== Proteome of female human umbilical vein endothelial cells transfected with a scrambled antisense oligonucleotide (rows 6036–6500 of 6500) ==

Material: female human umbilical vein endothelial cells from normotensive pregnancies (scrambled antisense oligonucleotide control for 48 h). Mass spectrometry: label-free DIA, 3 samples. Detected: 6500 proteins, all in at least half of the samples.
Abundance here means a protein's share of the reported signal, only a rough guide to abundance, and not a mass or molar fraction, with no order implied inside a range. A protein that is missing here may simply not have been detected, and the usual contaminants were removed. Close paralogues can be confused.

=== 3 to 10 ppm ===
gene	accession	name
ACOT11	Q8WXI4	Acyl-coenzyme A thioesterase 11
ALKBH4	Q9NXW9	Alpha-ketoglutarate-dependent dioxygenase alkB homolog 4
ARL14EP	Q8N8R7	ARL14 effector protein
CCDC88C	Q9P219	Protein Daple
CDC45	O75419	Cell division control protein 45 homolog
CDYL	Q9Y232	Chromodomain Y-like protein
COQ5	Q5HYK3	2-methoxy-6-polyprenyl-1,4-benzoquinol methylase, mitochondrial
CRACD	Q6ZU35	Capping protein-inhibiting regulator of actin dynamics
CSGALNACT2	Q8N6G5	Chondroitin sulfate N-acetylgalactosaminyltransferase 2
DAB2IP	Q5VWQ8	Disabled homolog 2-interacting protein
DCAF1	Q9Y4B6	DDB1- and CUL4-associated factor 1
DMAP1	Q9NPF5	DNA methyltransferase 1-associated protein 1
EPG5	Q9HCE0	Ectopic P granules protein 5 homolog
ERBB2	P04626	Receptor tyrosine-protein kinase erbB-2
EXTL3	O43909	Exostosin-like 3
FAM32A	Q9Y421	Protein FAM32A
FAM83G	A6ND36	Protein FAM83G
FARP2	O94887	FERM, ARHGEF and pleckstrin domain-containing protein 2
FEM1B	Q9UK73	Protein fem-1 homolog B
FHIP1B	Q8N612	FHF complex subunit HOOK-interacting protein 1B
FOXK2	Q01167	Forkhead box protein K2
FZD6	O60353	Frizzled-6
GDPD1	Q8N9F7	Lysophospholipase D GDPD1
GIPC2	Q8TF65	PDZ domain-containing protein GIPC2
GNA12	Q03113	Guanine nucleotide-binding protein subunit alpha-12
GPR180	Q86V85	Integral membrane protein GPR180
GSTA4	O15217	Glutathione S-transferase A4
GTSE1	Q9NYZ3	G2 and S phase-expressed protein 1
HACD2	Q6Y1H2	Very-long-chain (3R)-3-hydroxyacyl-CoA dehydratase 2
HDAC4	P56524	Histone deacetylase 4
HPS5	Q9UPZ3	BLOC-2 complex member HPS5
IFT52	Q9Y366	Intraflagellar transport protein 52 homolog
IFT70A/IFT70B	Q86WT1	Intraflagellar transport protein 70A
IFT74	Q96LB3	Intraflagellar transport protein 74 homolog
ITPK1	Q13572	Inositol-tetrakisphosphate 1-kinase
KLHL5	Q96PQ7	Kelch-like protein 5
MACO1	Q8N5G2	Macoilin
MAF1	Q9H063	Repressor of RNA polymerase III transcription MAF1 homolog
MAPK11	Q15759	Mitogen-activated protein kinase 11
MEF2D	Q14814	Myocyte-specific enhancer factor 2D
MGAT5	Q09328	Alpha-1,6-mannosylglycoprotein 6-beta-N-acetylglucosaminyltransferase A
MTIF3	Q9H2K0	Translation initiation factor IF-3, mitochondrial
NCKAP5L	Q9HCH0	Nck-associated protein 5-like
NDUFAF6	Q330K2	NADH dehydrogenase (ubiquinone) complex I, assembly factor 6
NDUFC2	O95298	NADH dehydrogenase [ubiquinone] 1 subunit C2
NFAT5	O94916	Nuclear factor of activated T-cells 5
NFATC1	O95644	Nuclear factor of activated T-cells, cytoplasmic 1
NRDE2	Q9H7Z3	Nuclear exosome regulator NRDE2
OBI1	Q5W0B1	ORC ubiquitin ligase 1
PANK3	Q9H999	Pantothenate kinase 3
PHF14	O94880	PHD finger protein 14
PHF3	Q92576	PHD finger protein 3
PIK3C2B	O00750	Phosphatidylinositol 4-phosphate 3-kinase C2 domain-containing subunit beta
PKP4	Q99569	Plakophilin-4
PLAU	P00749	Urokinase-type plasminogen activator
PPP2R5B	Q15173	Serine/threonine-protein phosphatase 2A 56 kDa regulatory subunit beta isoform
PRKD3	O94806	Serine/threonine-protein kinase D3
PSTPIP2	Q9H939	Proline-serine-threonine phosphatase-interacting protein 2
RAB2B	Q8WUD1	Ras-related protein Rab-2B
RAI1	Q7Z5J4	Retinoic acid-induced protein 1
RAPGEF2	Q9Y4G8	Rap guanine nucleotide exchange factor 2
RECK	O95980	Reversion-inducing cysteine-rich protein with Kazal motifs
RFLNB	Q8N5W9	Refilin-B
RMND1	Q9NWS8	Required for meiotic nuclear division protein 1 homolog
RNF138	Q8WVD3	E3 ubiquitin-protein ligase RNF138
RNF169	Q8NCN4	E3 ubiquitin-protein ligase RNF169
SENP1	Q9P0U3	Sentrin-specific protease 1
SEPSECS	Q9HD40	O-phosphoseryl-tRNA(Sec) selenium transferase
SGMS1	Q86VZ5	Phosphatidylcholine:ceramide cholinephosphotransferase 1
SLC35F2	Q8IXU6	Solute carrier family 35 member F2
SLC37A4	O43826	Glucose-6-phosphate exchanger SLC37A4
SLC38A10	Q9HBR0	Solute carrier family 38 member 10
SLC4A2	P04920	Anion exchange protein 2
SNX24	Q9Y343	Sorting nexin-24
SOX17	Q9H6I2	Transcription factor SOX-17
SOX7	Q9BT81	Transcription factor SOX-7
SPAG1	Q07617	Sperm-associated antigen 1
SPRY4	Q9C004	Protein sprouty homolog 4
SRCAP	Q6ZRS2	Helicase SRCAP
ST6GAL1	P15907	Beta-galactoside alpha-2,6-sialyltransferase 1
ST7	Q9NRC1	Suppressor of tumorigenicity 7 protein
STON1	Q9Y6Q2	Stonin-1
STXBP4	Q6ZWJ1	Syntaxin-binding protein 4
SYNE1	Q8NF91	Nesprin-1
SYVN1	Q86TM6	E3 ubiquitin-protein ligase synoviolin
TAF5	Q15542	Transcription initiation factor TFIID subunit 5
TASOR2	Q5VWN6	Protein TASOR 2
TBC1D10A	Q9BXI6	TBC1 domain family member 10A
TCTN3	Q6NUS6	Tectonic-3
TIMP3	P35625	Metalloproteinase inhibitor 3
TMEM168	Q9H0V1	Transmembrane protein 168
TMEM245	Q9H330	Transmembrane protein 245
TMEM260	Q9NX78	Protein O-mannosyl-transferase TMEM260
TNFRSF12A	Q9NP84	Tumor necrosis factor receptor superfamily member 12A
TOP3A	Q13472	DNA topoisomerase 3-alpha
TP53I11	O14683	Tumor protein p53-inducible protein 11
TSPAN6	O43657	Tetraspanin-6
UBAC2	Q8NBM4	Ubiquitin-associated domain-containing protein 2
UNC119	Q13432	Protein unc-119 homolog A
USF1	P22415	Upstream stimulatory factor 1
ZFAND6	Q6FIF0	AN1-type zinc finger protein 6
ZFC3H1	O60293	Zinc finger C3H1 domain-containing protein
ZNF148	Q9UQR1	Zinc finger protein 148
ZNF280C	Q8ND82	Zinc finger protein 280C
ZNF318	Q5VUA4	Zinc finger protein 318
ZNF451	Q9Y4E5	E3 SUMO-protein ligase ZNF451
ZNF629	Q9UEG4	Zinc finger protein 629
ZWINT	O95229	Outer kinetochore KNL1 complex subunit ZWINT

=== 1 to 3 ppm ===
gene	protein id	protein
ABCG2	Q9UNQ0	Broad substrate specificity ATP-binding cassette transporter ABCG2
ABHD4	Q8TB40	(Lyso)-N-acylphosphatidylethanolamine lipase
ADAMTSL1	Q8N6G6	ADAMTS-like protein 1
AFF4	Q9UHB7	AF4/FMR2 family member 4
AKAP1	Q92667	A-kinase anchor protein 1, mitochondrial
ALS2	Q96Q42	Alsin
AMBRA1	Q9C0C7	Activating molecule in BECN1-regulated autophagy protein 1
AMD1	P17707	S-adenosylmethionine decarboxylase proenzyme
AP5M1	Q9H0R1	AP-5 complex subunit mu-1
APOBEC3B	Q9UH17	DNA dC->dU-editing enzyme APOBEC-3B
ARID2	Q68CP9	AT-rich interactive domain-containing protein 2
ARID4B	Q4LE39	AT-rich interactive domain-containing protein 4B
ARMC9	Q7Z3E5	LisH domain-containing protein ARMC9
ARSK	Q6UWY0	Arylsulfatase K
ATG2B	Q96BY7	Autophagy-related protein 2 homolog B
ATN1	P54259	Atrophin-1
ATXN1L	P0C7T5	Ataxin-1-like
B4GAT1	O43505	Beta-1,4-glucuronyltransferase 1
BCAS3	Q9H6U6	BCAS3 microtubule associated cell migration factor
BCL9L	Q86UU0	B-cell CLL/lymphoma 9-like protein
BMP2K	Q9NSY1	BMP-2-inducible protein kinase
BRD1	O95696	Bromodomain-containing protein 1
BRPF1	P55201	Peregrin
BSCL2	Q96G97	Seipin
BTBD9	Q96Q07	BTB/POZ domain-containing protein 9
C16orf87	Q6PH81	UPF0547 protein C16orf87
C1orf122	Q6ZSJ8	Uncharacterized protein C1orf122
C1orf174	Q8IYL3	UPF0688 protein C1orf174
C1QTNF6	Q9BXI9	Complement C1q tumor necrosis factor-related protein 6
C1RL	Q9NZP8	Complement C1r subcomponent-like protein
C2orf69	Q8N8R5	Mitochondrial protein C2orf69
CAPN15	O75808	Calpain-15
CASTOR2	A6NHX0	Cytosolic arginine sensor for mTORC1 subunit 2
CCDC117	Q8IWD4	Coiled-coil domain-containing protein 117
CCDC12	Q8WUD4	Coiled-coil domain-containing protein 12
CCDC97	Q96F63	Coiled-coil domain-containing protein 97
CCM2L	Q9NUG4	Cerebral cavernous malformations 2 protein-like
CDAN1	Q8IWY9	Codanin-1
CDK8	P49336	Cyclin-dependent kinase 8
CENPB	P07199	Major centromere autoantigen B
CENPE	Q02224	Centromere-associated protein E
CEP170B	Q9Y4F5	Centrosomal protein of 170 kDa protein B
CEP350	Q5VT06	Centrosome-associated protein 350
CEP78	Q5JTW2	Centrosomal protein of 78 kDa
CEP97	Q8IW35	Centrosomal protein of 97 kDa
CERK	Q8TCT0	Ceramide kinase
CHEK2	O96017	Serine/threonine-protein kinase Chk2
CLEC16A	Q2KHT3	Protein CLEC16A
CLEC3B	P05452	Tetranectin
CLMN	Q96JQ2	Calmin
CLSTN1	O94985	Calsyntenin-1
CNOT8	Q9UFF9	CCR4-NOT transcription complex subunit 8
COLEC12	Q5KU26	Collectin-12
CORO1A	P31146	Coronin-1A
COX16	Q9P0S2	Cytochrome c oxidase assembly protein COX16 homolog, mitochondrial
CREBBP	Q92793	CREB-binding protein
CROT	Q9UKG9	Peroxisomal carnitine O-octanoyltransferase
CUX1	P39880	Homeobox protein cut-like 1
CWC25	Q9NXE8	Pre-mRNA-splicing factor CWC25 homolog
CXXC1	Q9P0U4	CXXC-type zinc finger protein 1
CYBRD1	Q53TN4	Plasma membrane ascorbate-dependent reductase CYBRD1
CYLD	Q9NQC7	Ubiquitin carboxyl-terminal hydrolase CYLD
CYP2U1	Q7Z449	Cytochrome P450 2U1
CYTH2	Q99418	Cytohesin-2
DALRD3	Q5D0E6	DALR anticodon-binding domain-containing protein 3
DCAF10	Q5QP82	DDB1- and CUL4-associated factor 10
DDX12P/DDX11L8/DDX11	Q92771	Putative ATP-dependent DNA helicase DDX12
DENND4B	O75064	DENN domain-containing protein 4B
DHDDS	Q86SQ9	Dehydrodolichyl diphosphate synthase complex subunit DHDDS
DHX34	Q14147	Probable ATP-dependent RNA helicase DHX34
DMWD	Q09019	Dystrophia myotonica WD repeat-containing protein
DNAJA4	Q8WW22	DnaJ homolog subfamily A member 4
DOK1	Q99704	Docking protein 1
DPH6	Q7L8W6	Diphthine--ammonia ligase
DPP4	P27487	Dipeptidyl peptidase 4
DPY19L3	Q6ZPD9	Protein C-mannosyl-transferase DPY19L3
DUSP11	O75319	RNA/RNP complex-1-interacting phosphatase
DVL1/DVL1P1	O14640	Segment polarity protein dishevelled homolog DVL-1
DXO	O77932	Decapping and exoribonuclease protein
EAPP	Q56P03	E2F-associated phosphoprotein
EEF2KMT	Q96G04	Protein-lysine N-methyltransferase EEF2KMT
EIF4ENIF1	Q9NRA8	Eukaryotic translation initiation factor 4E transporter
EPS8	Q12929	Epidermal growth factor receptor kinase substrate 8
ERCC5	P28715	DNA excision repair protein ERCC-5
ERICH1	Q86X53	Glutamate-rich protein 1
EVI5	O60447	Ecotropic viral integration site 5 protein homolog
F10	P00742	Coagulation factor X
F2R	P25116	Proteinase-activated receptor 1
FAM8A1	Q9UBU6	Protein FAM8A1
FBH1	Q8NFZ0	F-box DNA helicase 1
FBXO17	Q96EF6	F-box only protein 17
FBXO9	Q9UK97	F-box only protein 9
FER	P16591	Tyrosine-protein kinase Fer
FERRY3	Q9NQ89	Ferry endosomal RAB5 effector complex subunit 3
FGF2	P09038	Fibroblast growth factor 2
FMOD	Q06828	Fibromodulin
GDE1	Q9NZC3	Glycerophosphodiester phosphodiesterase 1
GINS1	Q14691	DNA replication complex GINS protein PSF1
GMIP	Q9P107	GEM-interacting protein
GPAT4	Q86UL3	Glycerol-3-phosphate acyltransferase 4
GPATCH2	Q9NW75	G patch domain-containing protein 2
GRK6	P43250	G protein-coupled receptor kinase 6
GSTCD	Q8NEC7	Glutathione S-transferase C-terminal domain-containing protein
GTPBP8	Q8N3Z3	GTP-binding protein 8
HCFC2	Q9Y5Z7	Host cell factor 2
HDAC8	Q9BY41	Histone deacetylase 8
HECTD4	Q9Y4D8	Probable E3 ubiquitin-protein ligase HECTD4
HEXD	Q8WVB3	Hexosaminidase D
HNMT	P50135	Histamine N-methyltransferase
HOMER1	Q86YM7	Homer protein homolog 1
HOXB4	P17483	Homeobox protein Hox-B4
HSD17B2	P37059	17-beta-hydroxysteroid dehydrogenase type 2
HSPBAP1	Q96EW2	HSPB1-associated protein 1
HVCN1	Q96D96	Voltage-gated hydrogen channel 1
IFT46	Q9NQC8	Intraflagellar transport protein 46 homolog
IFT81	Q8WYA0	Intraflagellar transport protein 81 homolog
IL18R1	Q13478	Interleukin-18 receptor 1
INTS12	Q96CB8	Integrator complex subunit 12
IQCB1	Q15051	IQ calmodulin-binding motif-containing protein 1
IQCJ-SCHIP1/SCHIP1	B3KU38	IQCJ-SCHIP1 readthrough transcript protein
IRF7	Q92985	Interferon regulatory factor 7
ITGA10	O75578	Integrin alpha-10
JUNB	P17275	Transcription factor JunB
KATNB1	Q9BVA0	Katanin p80 WD40 repeat-containing subunit B1
KBTBD6	Q86V97	Kelch repeat and BTB domain-containing protein 6
KDM4A	O75164	Lysine-specific demethylase 4A
KIF14	Q15058	Kinesin-like protein KIF14
KIF7	Q2M1P5	Kinesin-like protein KIF7
KLF16	Q9BXK1	Krueppel-like factor 16
KLHL12	Q53G59	Kelch-like protein 12
KLHL6	Q8WZ60	Kelch-like protein 6
KMT2D	O14686	Histone-lysine N-methyltransferase 2D
LAMB3	Q13751	Laminin subunit beta-3
LHPP	Q9H008	Phospholysine phosphohistidine inorganic pyrophosphate phosphatase
LIMK1	P53667	LIM domain kinase 1
LOX	P28300	Protein-lysine 6-oxidase
LPCAT3	Q6P1A2	Lysophospholipid acyltransferase 5
LRCH2	Q5VUJ6	Leucine-rich repeat and calponin homology domain-containing protein 2
LRMDA	Q9H2I8	Leucine-rich melanocyte differentiation-associated protein
MALSU1	Q96EH3	Mitochondrial assembly of ribosomal large subunit protein 1
MAP1A	P78559	Microtubule-associated protein 1A
MAP3K3	Q99759	Mitogen-activated protein kinase kinase kinase 3
MAP4K3	Q8IVH8	Mitogen-activated protein kinase kinase kinase kinase 3
MAPK7	Q13164	Mitogen-activated protein kinase 7
MAPKBP1	O60336	Mitogen-activated protein kinase-binding protein 1
MCEE	Q96PE7	Methylmalonyl-CoA epimerase, mitochondrial
MECOM	Q03112	Histone-lysine N-methyltransferase MECOM
MED22	Q15528	Mediator of RNA polymerase II transcription subunit 22
MED9	Q9NWA0	Mediator of RNA polymerase II transcription subunit 9
MFNG	O00587	Beta-1,3-N-acetylglucosaminyltransferase manic fringe
MGRN1	O60291	E3 ubiquitin-protein ligase MGRN1
MID1	O15344	E3 ubiquitin-protein ligase Midline-1
NAA80	Q93015	N-alpha-acetyltransferase 80
NAB2	Q15742	NGFI-A-binding protein 2
NBEA	Q8NFP9	Neurobeachin
NBR1	Q14596	Next to BRCA1 gene 1 protein
NCAPH2	Q6IBW4	Condensin-2 complex subunit H2
NCOA4	Q13772	Nuclear receptor coactivator 4
NCR3LG1	Q68D85	Natural cytotoxicity triggering receptor 3 ligand 1
NDUFAF1	Q9Y375	Complex I intermediate-associated protein 30, mitochondrial
NDUFB7	P17568	NADH dehydrogenase [ubiquinone] 1 beta subcomplex subunit 7
NOCT	Q9UK39	Nocturnin
NPHP3	Q7Z494	Nephrocystin-3
NRG1	Q02297	Pro-neuregulin-1, membrane-bound isoform
NSL1	Q96IY1	Kinetochore-associated protein NSL1 homolog
NTM	Q9P121	Neurotrimin
NUDT18	Q6ZVK8	8-oxo-dGDP phosphatase NUDT18
NUDT8	Q8WV74	Mitochondrial coenzyme A diphosphatase NUDT8
OGFRL1	Q5TC84	Opioid growth factor receptor-like protein 1
ORMDL3	Q8N138	ORM1-like protein 3
PCDH12	Q9NPG4	Protocadherin-12
PCDH7	O60245	Protocadherin-7
PCLAF	Q15004	PCNA-associated factor
PDE4B	Q07343	3',5'-cyclic-AMP phosphodiesterase 4B
PDE4D	Q08499	3',5'-cyclic-AMP phosphodiesterase 4D
PDF	Q9HBH1	Peptide deformylase, mitochondrial
PDSS1	Q5T2R2	All trans-polyprenyl-diphosphate synthase PDSS1
PDZD8	Q8NEN9	PDZ domain-containing protein 8
PEX13	Q92968	Peroxisomal membrane protein PEX13
PHC3	Q8NDX5	Polyhomeotic-like protein 3
PHF10	Q8WUB8	PHD finger protein 10
PHF8	Q9UPP1	Histone lysine demethylase PHF8
PHYKPL	Q8IUZ5	5-phosphohydroxy-L-lysine phospho-lyase
PIAS4	Q8N2W9	E3 SUMO-protein ligase PIAS4
PIGN	O95427	GPI ethanolamine phosphate transferase 1
PKN3	Q6P5Z2	Serine/threonine-protein kinase N3
PLS1	Q14651	Plastin-1
PLXNA1	Q9UIW2	Plexin-A1
PNKD	Q8N490	Probable thioesterase PNKD
PNMA1	Q8ND90	Paraneoplastic antigen Ma1
PNPLA2	Q96AD5	Patatin-like phospholipase domain-containing protein 2
POGK	Q9P215	Pogo transposable element with KRAB domain
POLE4	Q9NR33	DNA polymerase epsilon subunit 4
POLR3K	Q9Y2Y1	DNA-directed RNA polymerase III subunit RPC10
POMT1	Q9Y6A1	Protein O-mannosyl-transferase 1
POP5	Q969H6	Ribonuclease P/MRP protein subunit POP5
PPDPF	Q9H3Y8	Pancreatic progenitor cell differentiation and proliferation factor
PRC1	O43663	Protein regulator of cytokinesis 1
PRR12	Q9ULL5	Proline-rich protein 12
PTP4A1	Q93096	Protein tyrosine phosphatase type IVA 1
PUS7L	Q9H0K6	Pseudouridylate synthase PUS7L
PXK	Q7Z7A4	PX domain-containing protein kinase-like protein
PXMP2	Q9NR77	Peroxisomal membrane protein 2
PYGO2	Q9BRQ0	Pygopus homolog 2
R3HDM1	Q15032	R3H domain-containing protein 1
RABL2A/RABL2B	Q9UBK7	Rab-like protein 2A
RAMP2	O60895	Receptor activity-modifying protein 2
RBFA	Q8N0V3	Putative ribosome-binding factor A, mitochondrial
RBM4B	Q9BQ04	RNA-binding protein 4B
REEP4	Q9H6H4	Receptor expression-enhancing protein 4
REPIN1	Q9BWE0	DNA-binding protein REPIN1
RFX1	P22670	MHC class II regulatory factor RFX1
RGCC	Q9H4X1	Regulator of cell cycle RGCC
RGMB	Q6NW40	Repulsive guidance molecule B
RHBDF2	Q6PJF5	Inactive rhomboid protein 2
RINL	Q6ZS11	Ras and Rab interactor-like protein
RNF167	Q9H6Y7	E3 ubiquitin-protein ligase RNF167
RNF41	Q9H4P4	E3 ubiquitin-protein ligase NRDP1
ROMO1	P60602	Reactive oxygen species modulator 1
RPAP2	Q8IXW5	Putative RNA polymerase II subunit B1 CTD phosphatase RPAP2
RPS6KA5	O75582	Ribosomal protein S6 kinase alpha-5
RPUSD1	Q9UJJ7	RNA pseudouridylate synthase domain-containing protein 1
RRP36	Q96EU6	Ribosomal RNA processing protein 36 homolog
RUFY3	Q7L099	Protein RUFY3
S100A9	P06702	Protein S100-A9
SCAI	Q8N9R8	Protein SCAI
SCAP	Q12770	Sterol regulatory element-binding protein cleavage-activating protein
SDHAF4	Q5VUM1	Succinate dehydrogenase assembly factor 4, mitochondrial
SETD1A	O15047	Histone-lysine N-methyltransferase SETD1A
SH3PXD2A	Q5TCZ1	SH3 and PX domain-containing protein 2A
SIPA1L3	O60292	Signal-induced proliferation-associated 1-like protein 3
SKA3	Q8IX90	Spindle and kinetochore-associated protein 3
SLC25A15	Q9Y619	Mitochondrial ornithine transporter 1
SLC9A6	Q92581	Sodium/hydrogen exchanger 6
SLU7	O95391	Pre-mRNA-splicing factor SLU7
SMARCA2	P51531	SWI/SNF-related matrix-associated actin-dependent regulator of chromatin subfamily A member 2
SNAPC3	Q92966	snRNA-activating protein complex subunit 3
SNX14	Q9Y5W7	Sorting nexin-14
SNX19	Q92543	Sorting nexin-19
SNX21	Q969T3	Sorting nexin-21
SNX33	Q8WV41	Sorting nexin-33
SP1	P08047	Transcription factor Sp1
SPOCK1	Q08629	Testican-1
STBD1	O95210	Starch-binding domain-containing protein 1
STEAP1	Q9UHE8	STEAP1 protein
STIMATE	Q86TL2	Store-operated calcium entry regulator STIMATE
STX11	O75558	Syntaxin-11
STX2	P32856	Syntaxin-2
SUDS3	Q9H7L9	Sin3 histone deacetylase corepressor complex component SDS3
SYF2	O95926	Pre-mRNA-splicing factor SYF2
SYT11	Q9BT88	Synaptotagmin-11
SZT2	Q5T011	KICSTOR complex protein SZT2
TACC2	O95359	Transforming acidic coiled-coil-containing protein 2
TADA1	Q96BN2	Transcriptional adapter 1
TAF10	Q12962	Transcription initiation factor TFIID subunit 10
TAF1C	Q15572	TATA box-binding protein-associated factor RNA polymerase I subunit C
TAF4	O00268	Transcription initiation factor TFIID subunit 4
TAF5L	O75529	TAF5-like RNA polymerase II p300/CBP-associated factor-associated factor 65 kDa subunit 5L
TBC1D22B	Q9NU19	TBC1 domain family member 22B
TBCK	Q8TEA7	TBC domain-containing protein kinase-like protein
TCF3	P15923	Transcription factor E2-alpha
TCN2	P20062	Transcobalamin-2
TEX2	Q8IWB9	Testis-expressed protein 2
TFE3	P19532	Transcription factor E3
THAP12	O43422	52 kDa repressor of the inhibitor of the protein kinase
TIFA	Q96CG3	TRAF-interacting protein with FHA domain-containing protein A
TIMM29	Q9BSF4	Mitochondrial import inner membrane translocase subunit Tim29
TK2	O00142	Thymidine kinase 2, mitochondrial
TMEM102	Q8N9M5	Transmembrane protein 102
TMEM120A	Q9BXJ8	Transmembrane protein 120A
TNFRSF10C	O14798	Tumor necrosis factor receptor superfamily member 10C
TRDMT1	O14717	tRNA (cytosine(38)-C(5))-methyltransferase
TRIM32	Q13049	E3 ubiquitin-protein ligase TRIM32
TRIM44	Q96DX7	Tripartite motif-containing protein 44
TRMT11	Q7Z4G4	tRNA (guanine(10)-N(2))-methyltransferase TRMT11
TRMT2B	Q96GJ1	tRNA (uracil-5-)-methyltransferase homolog B
TRMT61B	Q9BVS5	tRNA (adenine(58)-N(1))-methyltransferase, mitochondrial
TRPT1	Q86TN4	tRNA 2'-phosphotransferase 1
TRUB2	O95900	Pseudouridylate synthase TRUB2, mitochondrial
TTC39C	Q8N584	Tetratricopeptide repeat protein 39C
TUBGCP5	Q96RT8	Gamma-tubulin complex component 5
UBE2F	Q969M7	NEDD8-conjugating enzyme UBE2F
UBN1	Q9NPG3	Ubinuclein-1
UBTD1	Q9HAC8	Ubiquitin domain-containing protein 1
UPRT	Q96BW1	Uracil phosphoribosyltransferase homolog
USP32	Q8NFA0	Ubiquitin carboxyl-terminal hydrolase 32
USP33	Q8TEY7	Ubiquitin carboxyl-terminal hydrolase 33
USP38	Q8NB14	Ubiquitin carboxyl-terminal hydrolase 38
VEZT	Q9HBM0	Vezatin
WASF3	Q9UPY6	Actin-binding protein WASF3
WDR19	Q8NEZ3	WD repeat-containing protein 19
WDR45	Q9Y484	WD repeat domain phosphoinositide-interacting protein 4
WDR81	Q562E7	WD repeat-containing protein 81
WWC2	Q6AWC2	Protein WWC2
WWP2	O00308	NEDD4-like E3 ubiquitin-protein ligase WWP2
YOD1	Q5VVQ6	Ubiquitin thioesterase OTU1
ZBED1	O96006	E3 SUMO-protein ligase ZBED1
ZC3H12C	Q9C0D7	Probable ribonuclease ZC3H12C
ZCCHC4	Q9H5U6	rRNA N(6)-adenosine-methyltransferase ZCCHC4
ZFYVE9	O95405	Zinc finger FYVE domain-containing protein 9
ZMAT2	Q96NC0	Zinc finger matrin-type protein 2
ZMYM2	Q9UBW7	Zinc finger MYM-type protein 2
ZMYND11	Q15326	Zinc finger MYND domain-containing protein 11
ZNF143	P52747	Zinc finger protein 143
ZNF277	Q9NRM2	Zinc finger protein 277
ZNF281	Q9Y2X9	Zinc finger protein 281
ZNF316	A6NFI3	Zinc finger protein 316
ZNF609	O15014	Zinc finger protein 609
ZNF687	Q8N1G0	Zinc finger protein 687

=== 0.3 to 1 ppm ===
gene	protein id	protein
AMMECR1	Q9Y4X0	Nuclear protein AMMECR1
ANKRD40	Q6AI12	Ankyrin repeat domain-containing protein 40
ASXL2	Q76L83	Putative Polycomb group protein ASXL2
CCNA2	P20248	Cyclin-A2
CDCA7L	Q96GN5	Cell division cycle-associated 7-like protein
COPRS	Q9NQ92	Coordinator of PRMT5 and differentiation stimulator
CSGALNACT1	Q8TDX6	Chondroitin sulfate N-acetylgalactosaminyltransferase 1
CSNK1G2	P78368	Casein kinase I isoform gamma-2
DENND6A	Q8IWF6	Protein DENND6A
ERCC8	Q13216	DNA excision repair protein ERCC-8
ESS2	Q96DF8	Splicing factor ESS-2 homolog
FAM111B	Q6SJ93	Serine protease FAM111B
FAM219A	Q8IW50	Protein FAM219A
GIMAP2	Q9UG22	GTPase IMAP family member 2
HOXA5	P20719	Homeobox protein Hox-A5
IPO13	O94829	Importin-13
IRAK3	Q9Y616	Interleukin-1 receptor-associated kinase 3
JMJD8	Q96S16	JmjC domain-containing protein 8
KDM8	Q8N371	Bifunctional peptidase and arginyl-hydroxylase JMJD5
KIF23	Q02241	Kinesin-like protein KIF23
LPXN	O60711	Leupaxin
LRP1	Q07954	Prolow-density lipoprotein receptor-related protein 1
LTBR	P36941	Tumor necrosis factor receptor superfamily member 3
MAPKAPK5	Q8IW41	MAP kinase-activated protein kinase 5
MED13	Q9UHV7	Mediator of RNA polymerase II transcription subunit 13
MLXIP	Q9HAP2	MLX-interacting protein
NEURL4	Q96JN8	Neuralized-like protein 4
NOTCH4	Q99466	Neurogenic locus notch homolog protein 4
PAFAH2	Q99487	Platelet-activating factor acetylhydrolase 2, cytoplasmic
PPP1R13B	Q96KQ4	Apoptosis-stimulating of p53 protein 1
RAD9A	Q99638	Cell cycle checkpoint control protein RAD9A
RB1CC1	Q8TDY2	RB1-inducible coiled-coil protein 1
RBM24/RBM38	Q9BX46	RNA-binding protein 24
RNF166	Q96A37	E3 ubiquitin-protein ligase RNF166
SKP2	Q13309	S-phase kinase-associated protein 2
STARD4	Q96DR4	StAR-related lipid transfer protein 4
TACSTD2	P09758	Tumor-associated calcium signal transducer 2
TMEM219	Q86XT9	Insulin-like growth factor-binding protein 3 receptor
TOMM6	Q96B49	Mitochondrial import receptor subunit TOM6 homolog
UNG	P13051	Uracil-DNA glycosylase
UNK	Q9C0B0	RING finger protein unkempt homolog
ZCCHC17	Q9NP64	Zinc finger CCHC domain-containing protein 17
ZFAND5	O76080	AN1-type zinc finger protein 5
ZMYM3	Q14202	Zinc finger MYM-type protein 3

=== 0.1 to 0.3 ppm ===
gene	accession	description
BMP6	P22004	Bone morphogenetic protein 6
CIR1	Q86X95	Corepressor interacting with RBPJ 1
SETX	Q7Z333	Probable helicase senataxin
VEZF1	Q14119	Vascular endothelial zinc finger 1